## SAOUHSC_01025 – Uncharacterized protein in Staphylococcus aureus

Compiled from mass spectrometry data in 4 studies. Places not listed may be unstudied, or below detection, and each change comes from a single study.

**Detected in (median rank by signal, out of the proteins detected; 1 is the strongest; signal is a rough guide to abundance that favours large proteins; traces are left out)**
cultured cells [rank 900 of 1500 (3 studies, 720 to 1100)]

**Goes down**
monensin-resistant mutant 2 vs susceptible parent strain, in Staphylococcus aureus USA300 JE2 strains grown in Mueller-Hinton broth: 1.7-fold (n=2)
monensin-resistant mutant 3 vs susceptible parent strain, in Staphylococcus aureus USA300 JE2 strains grown in Mueller-Hinton broth: 1.4-fold (n=2)
monensin-resistant mutant 4 vs susceptible parent strain, in Staphylococcus aureus USA300 JE2 strains grown in Mueller-Hinton broth: 1.8-fold (n=2)